## Aedes aegypti Q5D0W4, 40S ribosomal protein S6

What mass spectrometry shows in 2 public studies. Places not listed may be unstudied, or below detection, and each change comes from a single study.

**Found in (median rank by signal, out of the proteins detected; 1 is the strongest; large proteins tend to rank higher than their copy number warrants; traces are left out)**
larva [#40 of 860 (1 study)]
Aag-2 cells [#68 of 1400 (1 study)]
Aag-2 cells (Aedes aegypti with Chikungunya virus) [#67 of 1300 (1 study)]